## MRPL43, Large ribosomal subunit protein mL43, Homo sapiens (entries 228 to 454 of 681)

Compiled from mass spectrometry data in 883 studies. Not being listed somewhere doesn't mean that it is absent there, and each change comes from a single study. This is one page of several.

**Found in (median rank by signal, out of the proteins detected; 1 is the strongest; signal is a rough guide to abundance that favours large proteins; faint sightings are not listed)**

pancreatic stroma; #2200 of 5300 (1 study)
RPMI-8226 cells; #2100 of 4900 (3 studies, 920 to 2500)
blood outgrowth endothelial cells; #2700 of 8300 (1 study)
bone marrow mesenchymal stem cells; #2200 of 5500 (2 studies, 1500 to 2800)
U2OS cells; #2200 of 5400 (15 studies, middle half 2000 to 2500)
OPM-2 cells; #2700 of 8100 (1 study)
CD34+ hematopoietic stem/progenitor cells; #2500 of 7000 (1 study)
HaCaT cells; #2100 of 4900 (6 studies, 740 to 2700)
KMS-34 cells; #2000 of 4700 (1 study)
SD-1 cells; #2200 of 5700 (1 study)
C3A cells; #1700 of 3400 (1 study)
CD8+ CAR-T cells; #2400 of 6400 (1 study)
SaOS-2 cells; #2500 of 7000 (1 study)
A549 cells (Homo sapiens with Influenza A virus); #2500 of 7100 (4 studies, 1300 to 3000)
SNU-C5 cells (Homo sapiens with Escherichia coli); #2900 of 9100 (1 study)
brain microvascular endothelial cells; #2100 of 4900 (5 studies, 1800 to 2500)
EGI-1 cells; #2300 of 5800 (1 study)
teratoma; #1800 of 3400 (1 study)
MM6 cells; #2300 of 5900 (1 study)
Caki-1 cells; #1800 of 3400 (1 study)
U-87 MG cells; #2600 of 7400 (3 studies, 1400 to 3600)
GSC456 glioblastoma stem cells; #2600 of 7000 (1 study)
U251 cells; #2300 of 5400 (3 studies, 1600 to 2300)
SU.86.86 cells; #2700 of 7900 (1 study)
iPSC-derived astrocytes; #2500 of 6800 (4 studies, 1400 to 4800)
lung tumor; #2500 of 6800 (2 studies, 1200 to 3900)
iPSC-derived midbrain dopaminergic neurons; #2500 of 6800 (2 studies, 1600 to 3500)
liver metastasis; #2600 of 7000 (1 study)
right atrium; #2200 of 5200 (2 studies, 2200 to 2300)
HepaRG cells; #1500 of 2400 (1 study)
PC-3 cells; #2500 of 6600 (6 studies, 1100 to 4100)
A375 cells; #2400 of 6100 (11 studies, middle half 2000 to 3000)
kidney cortex; #2100 of 4600 (2 studies, 1900 to 2400)
MOLT-4 cells; #2400 of 6100 (1 study)
neurons; #2400 of 5800 (1 study)
KYSE-270 cells; #2800 of 8300 (1 study)
K562 cells; #2500 of 6200 (17 studies, middle half 2000 to 2800)
RKO cells; #2500 of 6100 (6 studies, 790 to 4300)
AMO-1 cells; #2300 of 5300 (1 study)
induced neurons; #2700 of 7600 (3 studies, 2100 to 4300)
skull bone marrow; #2100 of 4300 (1 study)
SNU-C5 cells; #2800 of 8000 (1 study)
pancreatic islets; #2400 of 5800 (2 studies, 2300 to 2500)
brain; #2300 of 5500 (2 studies, 2200 to 2500)
HUVEC; #2600 of 6500 (5 studies, 1700 to 3900)
embryoid bodies; #2700 of 7200 (1 study)
AC16 cells; #2600 of 6500 (2 studies, 2000 to 3100)
double-positive cells; #2400 of 5800 (1 study)
cardiac microtissue; #1800 of 3300 (1 study)
skin tumor; #2600 of 6500 (1 study)
DU145 cells; #2500 of 6200 (2 studies, 1900 to 3100)
DLD-1 cells; #2400 of 5600 (6 studies, 2000 to 2900)
epidermis; #1600 of 2600 (1 study)
cancer-associated fibroblasts; #2600 of 6700 (2 studies, 2100 to 3100)
podocytes; #1700 of 2700 (2 studies, 1500 to 1800)
umbilical vein endothelial cells; #2500 of 5900 (3 studies, 1900 to 2900)
coronary artery endothelial cells; #2200 of 4800 (2 studies, 1800 to 2700)
SKM-1 cells; #2500 of 6000 (1 study)
pelvis; #2400 of 5400 (1 study)
colon cancer cells; #2500 of 6100 (1 study)
OECM-1 cells; #2600 of 6700 (1 study)
neural stem cell spheroids; #1700 of 2600 (1 study)
Hs 578T cells; #2400 of 5600 (2 studies, 2000 to 2900)
brainstem organoids; #1800 of 3000 (1 study)
SIG-M5 cells; #2500 of 5800 (1 study)
KG-1 cells; #2500 of 6000 (1 study)
T47D cells; #2500 of 5900 (3 studies, 1500 to 2900)
NUGC cells; #1600 of 2200 (1 study)
H4 neuroglioma cells; #1900 of 3500 (1 study)
iPSC-derived microglia; #2700 of 6700 (2 studies, 2200 to 3200)
osteosarcoma cells; #2800 of 7100 (1 study)
SK-N-SH cells (Homo sapiens with West Nile virus); #1900 of 3200 (1 study)
NB1 cells; #3000 of 8300 (2 studies, 2200 to 3800)
giant cell tumor of bone cells; #2800 of 7000 (1 study)
hepatocyte spheroids; #2000 of 3700 (1 study)
keratinocytes; #2200 of 4200 (4 studies, 2000 to 2800)
enteroids; #2600 of 6300 (1 study)
SCC-25 cells; #1900 of 3300 (1 study)
SK-N-BE(2) cells (Homo sapiens with Human alphaherpesvirus 3); #2500 of 5600 (1 study)
left ventricle; #2400 of 5000 (5 studies, 1900 to 2600)
endometrium; #2100 of 4000 (1 study)
DAOY cells; #2600 of 5900 (2 studies, 1900 to 3200)
JSQ-3 cells; #1900 of 3300 (1 study)
OCI-AML5 cells; #2600 of 5900 (1 study)
SQ20B cells; #1900 of 3200 (1 study)
SK-N-SH cells (Homo sapiens with Japanese encephalitis virus); #1900 of 3200 (1 study)
melanoma; #2900 of 7300 (3 studies, 1700 to 4300)
SET-2 cells; #2600 of 5900 (1 study)
iPSC-derived cardiomyocyte differentiation culture; #2200 of 4400 (1 study)
exocrine pancreas; #2600 of 5800 (2 studies, 1900 to 3300)
HBLAK cells; #1700 of 2400 (1 study)
trophoblast stem cells; #2400 of 5200 (2 studies, 1900 to 2900)
lentoid bodies; #3200 of 8700 (1 study)
prostate cancer organoids; #2900 of 7100 (1 study)
UMRC-2 cells; #1700 of 2400 (1 study)
differentiated neurons; #1900 of 3200 (1 study)
ML-2 cells; #2600 of 5800 (1 study)
MKN45 cells; #1700 of 2400 (1 study)
NLF cells; #2000 of 3600 (1 study)
Ramos cells; #2500 of 5500 (4 studies, 2300 to 2700)
PL45 cells; #1700 of 2500 (1 study)
RPE1 cells; #2300 of 4600 (3 studies, 1600 to 3500)
MDA-MB-468 cells; #2500 of 5400 (4 studies, 1700 to 3100)
Ewing sarcoma cells; #2900 of 7300 (1 study)
HFF-1 cells (Homo sapiens with Human betaherpesvirus 5); #2400 of 5100 (1 study)
HEL cells; #2500 of 5500 (1 study)
ECRF24 cells; #2000 of 3300 (1 study)
NCI-H2030 cells; #2600 of 5600 (2 studies, 1900 to 3200)
left atrium; #2500 of 5300 (1 study)
MEG-01 cells; #3000 of 7300 (2 studies, 2300 to 3700)
HAP1 cells; #2900 of 7100 (9 studies, middle half 2500 to 4000)
SUP-T1 cells; #1900 of 3100 (1 study)
ME-1 cells; #2600 of 5800 (1 study)
foreskin fibroblasts; #2400 of 4900 (2 studies, 1600 to 3300)
colorectal cancer organoids; #2800 of 6300 (2 studies)
medulloblastoma; #3100 of 7700 (2 studies, 2200 to 4000)
dermal lymphatic endothelial cells; #2400 of 4600 (1 study)
induced regulatory T cells; #2100 of 3500 (1 study)
Expi293F cells; #2100 of 3400 (1 study)
AC16 cells (Homo sapiens with Severe acute respiratory syndrome coronavirus 2); #2300 of 4400 (1 study)
JeKo-1 cells; #2600 of 5500 (1 study)
MelJuSo cells; #2500 of 5000 (2 studies, 1900 to 3100)
BT-549 cells; #3000 of 7000 (3 studies, 2100 to 4500)
embryonic stem cells; #3000 of 7100 (6 studies, 1100 to 4600)
Mono-Mac-6 cells; #2700 of 6000 (1 study)
skeletal muscle; #1900 of 2700 (3 studies, 900 to 2000)
skin fibroblasts; #2500 of 5000 (4 studies, 980 to 2600)
SK-MEL-239 cells; #2400 of 4700 (1 study)
iPSC-derived astrocytes (Homo sapiens with JC polyomavirus); #3100 of 7600 (1 study)
BT-20 cells; #2800 of 6000 (2 studies, 1800 to 3800)
neuroepithelial stem cells; #2000 of 3200 (1 study)
HUVEC-CS cells; #2800 of 5900 (1 study)
N/TERT keratinocytes; #2500 of 4700 (1 study)
A375R cells; #2700 of 5600 (1 study)
cortical organoids; #2700 of 5500 (2 studies, 2300 to 3100)
HaCaT cells (Homo sapiens with Human alphaherpesvirus 1); #2800 of 5800 (1 study)
lung; #3100 of 7300 (4 studies, 2200 to 4100)
interventricular septum; #2700 of 5400 (1 study)
Hep3B2.1-7 cells; #3000 of 6600 (1 study)
thoracic aorta; #3000 of 6800 (1 study)
T cells; #2600 of 5100 (3 studies, 1800 to 2900)
adipocytes; #2000 of 3000 (1 study)
bone marrow mesenchymal stromal cells; #2800 of 5800 (1 study)
HMy2.C1R cells; #3300 of 7700 (1 study)
HLE-B3 cells; #2500 of 4600 (1 study)
kidney organoids; #2300 of 3800 (2 studies)
1321N1 cells; #3900 of 11000 (1 study)
activated CD4+ T cells; #2200 of 3400 (1 study)
U1 cells (Homo sapiens with Human immunodeficiency virus 1); #3000 of 6400 (1 study)
colon mucosa; #2500 of 4600 (2 studies, 2300 to 2800)
OCI-AML3 cells; #2500 of 4300 (3 studies, 1200 to 2900)
LS174T cells; #2600 of 4700 (2 studies, 2400 to 2800)
kidney tubular epithelial cells; #3600 of 9200 (1 study)
HFFF2 cells; #3100 of 6700 (1 study)
SK-BR-3 cells; #2500 of 4500 (2 studies, 1800 to 3200)
acute myeloid leukemia cells; #2500 of 4300 (1 study)
LS1034 cells; #3300 of 7900 (1 study)
liver spheroids; #2900 of 5900 (1 study)
RS4;11 cells; #2900 of 5800 (1 study)
bile duct; #2600 of 4600 (1 study)
EOL-1 cells; #2900 of 5900 (1 study)
A549-hACE2 cells; #3100 of 6700 (1 study)
PNT1A cells; #2700 of 5300 (1 study)
nasal epithelium ALI culture; #2500 of 4300 (1 study)
limbal epithelial stem cells; #2400 of 4100 (1 study)
NB4 cells; #2700 of 4900 (2 studies, 2600 to 2700)
peripheral blood AML blasts; #2800 of 5500 (1 study)
colon; #2600 of 4600 (4 studies, 1700 to 2900)
cerebral cortex; #2800 of 5500 (1 study)
kidney; #2200 of 3400 (4 studies, 1300 to 2900)
HFFF2 cells (Homo sapiens with Human betaherpesvirus 5); #3100 of 6800 (1 study)
MO3.13 cells; #2100 of 3100 (1 study)
HEL92.1.7 cells; #2900 of 5800 (1 study)
SCC61 cells; #2200 of 3300 (1 study)
HSMM-C3 cells; #2500 of 4100 (1 study)
iPSC-derived retinal pigment epithelium; #3300 of 7600 (1 study)
UT-7 cells; #2900 of 5900 (1 study)
Huh7 cells (Homo sapiens with Severe acute respiratory syndrome coronavirus 2); #3400 of 7600 (1 study)
KM12L4a cells; #2900 of 5600 (1 study)
colorectal tumor; #2800 of 5100 (4 studies, 1700 to 3200)
nasal epithelium ALI culture (Homo sapiens with Severe acute respiratory syndrome coronavirus 2); #2500 of 4300 (1 study)
HGEK-16 gingival keratinocytes (Homo sapiens with Aggregatibacter actinomycetemcomitans); #2200 of 3300 (1 study)
peripheral blood mononuclear cells; #3100 of 6500 (2 studies, 2600 to 3600)
Burkitt lymphoma tumor; #2700 of 4900 (1 study)
CCRF-CEM cells; #2300 of 3600 (1 study)
OCI-AML2 cells; #3000 of 6100 (1 study)
granulosa cells; #2900 of 5700 (1 study)
ERα-CALUX cells; #2700 of 4700 (1 study)
HepAD38 cells; #2600 of 4400 (1 study)
LPS141 cells; #3200 of 6600 (1 study)
patient-derived glioblastoma cells; #2500 of 4100 (1 study)
A549-hACE2 cells (Homo sapiens with Severe acute respiratory syndrome coronavirus 2); #3200 of 6700 (1 study)
NBL-S cells; #2400 of 3900 (1 study)
cerebral organoids; #3200 of 6500 (6 studies, 2100 to 4100)
intestinal organoid monolayers (Homo sapiens with microbial community); #3100 of 6300 (1 study)
tumor; #3100 of 6200 (1 study)
peripheral blood leukocytes; #2500 of 4100 (1 study)
osteoblasts; #3300 of 7100 (1 study)
esophagus; #3000 of 5900 (2 studies, 2100 to 4000)
U-937 cells; #3000 of 5800 (3 studies, 2500 to 3300)
WM239A cells; #3400 of 7200 (1 study)
peripheral blood leukemia cells; #3000 of 5600 (3 studies, 2800 to 3500)
GAMG cells; #3400 of 7400 (1 study)
diffuse intrinsic pontine glioma cells; #2300 of 3300 (1 study)
skin; #2900 of 5300 (2 studies, 2900 to 3000)
synovial fibroblasts; #3100 of 6000 (1 study)
SeAx cells; #2400 of 3500 (1 study)
ovarian tumor; #3500 of 7300 (3 studies, 2800 to 3500)
luminal progenitor cells; #3100 of 5800 (1 study)
KG-1a cells; #3100 of 6000 (1 study)
UM-UC-3 cells; #2900 of 5200 (1 study)
293T cells; #3600 of 7600 (1 study)
iPSC-derived neurons; #3400 of 6800 (4 studies, 2100 to 4100)
293T cells (Homo sapiens with Severe acute respiratory syndrome coronavirus 2); #3600 of 7600 (1 study)
PL-21 cells; #3100 of 5700 (1 study)
HFFF-TERT fibroblasts (Homo sapiens with Human betaherpesvirus 5); #3600 of 7800 (1 study)
cardiac fibroblasts; #2600 of 3900 (1 study)
memory T cells; #3100 of 5500 (1 study)
epidermis of skin equivalent; #2500 of 3700 (1 study)
craniopharyngioma; #2500 of 3600 (1 study)
SKOV3-IP1 cells; #3300 of 6300 (1 study)
liver; #3000 of 5100 (9 studies, middle half 3000 to 3400)
metastatic pancreatic ductal adenocarcinoma tumor; #3500 of 7000 (1 study)
RC-K8 cells; #3700 of 7800 (1 study)
A549-ACE2 cells; #3200 of 5700 (3 studies, 2200 to 3200)
TIG-3 cells; #3400 of 6700 (1 study)
T2 cells; #2900 of 4700 (1 study)